== Alpha-crystallin B chain (CRYAB) in Sus scrofa ==

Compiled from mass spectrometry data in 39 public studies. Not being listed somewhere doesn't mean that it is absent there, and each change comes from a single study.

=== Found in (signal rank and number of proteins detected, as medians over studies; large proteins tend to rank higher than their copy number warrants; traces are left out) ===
  left ventricle: no. 32 of 5000 (1 study)
  left atrium: no. 43 of 5200 (1 study)
  heart left ventricle: no. 32 of 2400 (2 studies, 17 to 46)
  right ventricle: no. 47 of 5000 (1 study)
  right atrium: no. 53 of 5200 (1 study)
  WSL cells: no. 50 of 3300 (2 studies, 40 to 60)
  heart: no. 56 of 1400 (1 study)
  heart: no. 63 of 1700 (3 studies, 60 to 84)
  longissimus dorsi muscle: no. 130 of 5100 (1 study)
  skeletal muscle: no. 81 of 1800 (4 studies, 56 to 120)
  skeletal muscle (upper arm): no. 110 of 1600 (1 study)
  retina: no. 68 of 610 (3 studies, 62 to 140)
  triceps brachii muscle: no. 110 of 950 (1 study)
  skeletal muscle (thigh): no. 150 of 1700 (1 study)
  vocal fold: no. 180 of 1600 (1 study)
  biceps femoris muscle: no. 140 of 910 (1 study)
  cerebral cortex: no. 470 of 4600 (1 study)
  lung: no. 370 of 2800 (2 studies, 100 to 630)
  caudate nucleus: no. 510 of 5100 (1 study)
  artery: no. 350 of 2100 (1 study)
  WSL-R cells: no. 170 of 390 (1 study)
  anterior pituitary cells: no. 730 of 6400 (1 study)
  lung lower lobe: no. 590 of 3200 (1 study)
  small intestine submucosa: no. 390 of 1300 (1 study)
  fermented sausage (Sus scrofa with Lactococcus lactis): no. 510 of 1900 (1 study)
  lung upper lobe: no. 630 of 2900 (1 study)
  skeletal muscle: no. 340 of 780 (1 study)
  pancreas: no. 1100 of 6900 (1 study)
  lung: no. 880 of 4200 (2 studies, 790 to 960)
  muscle satellite cells: no. 770 of 2700 (1 study)
  breast: no. 730 of 2200 (1 study)
  endometrium: no. 1100 of 5100 (1 study)
  pancreatic ductal organoids: no. 2000 of 8300 (1 study)
  liver: no. 1500 of 3700 (2 studies, 810 to 2200)
  liver: no. 960 of 1500 (1 study)
  kidney: no. 1500 of 3300 (1 study)
  pituitary gland: no. 3900 of 6400 (1 study)

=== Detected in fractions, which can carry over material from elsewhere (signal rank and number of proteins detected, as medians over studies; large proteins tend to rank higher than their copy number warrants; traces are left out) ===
  stomach, extracellular matrix: no. 56 of 560 (1 study)
  heart, extracellular matrix: no. 87 of 530 (1 study)
  stomach, decellularized extracellular matrix: no. 110 of 660 (1 study)
  small intestine, extracellular matrix: no. 160 of 700 (1 study)
  artery, decellularized extracellular matrix: no. 530 of 2400 (1 study)

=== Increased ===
  240 days vs 60 days of age, in backfat of Ningxiang barrow pigs: 2.4x (n=3)
  360 days vs 60 days of age, in backfat of Ningxiang barrow pigs: 1.7x (n=3)
  6 months vs 0 months old, large-body Lijiang pigs, in longissimus dorsi muscle of large-body Lijiang pigs: 3.7x (n=3)
  6 months vs 0 months old, small-body Lijiang pigs, in longissimus dorsi muscle of small-body Lijiang pigs: 2.5x (n=3)
  differentiated vs proliferating, DMD, in satellite cells isolated from skeletal muscle of 3-day-old pigs and expanded in culture: 5.4x (n=4)
  DMD exon 52 deletion vs wild type, 4 months old, in skeletal muscle of domestic pigs: 1.8x (n=4)

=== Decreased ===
  MIDY (mutant INS gene induced diabetes) vs wild type, in liver of two-year-old female pigs: quantified only in wild type (n=4)

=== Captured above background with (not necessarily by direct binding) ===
  CP204L-GFP pull-down vs GFP alone, both mock-infected, in GFP-trap pull-downs from wild boar lung WSL cells stably expressing GFP or CP204L-GFP: 11x (n=3)
  CP204L-GFP pull-down vs GFP alone, both infected with ASFV, in GFP-trap pull-downs from wild boar lung WSL cells stably expressing GFP or CP204L-GFP: 20x (n=4)
  GFP-BANF1 pull-down vs GFP alone, mock-infected, in anti-GFP pull-downs from wild boar lung-derived WSL cells: 2.3x (n=3)
  VPS39-GFP pull-down vs GFP alone, uninfected, in anti-GFP pull-downs from porcine WSL lung-derived cells expressing VPS39-GFP vs anti-GFP pull-downs from porcine WSL lung-derived cells expressing GFP: 9.8x (n=3)
  VPS39-GFP pull-down vs GFP alone, ASFV-infected, in anti-GFP pull-downs from porcine WSL lung-derived cells expressing VPS39-GFP vs anti-GFP pull-downs from porcine WSL lung-derived cells expressing GFP: 13x (n=4)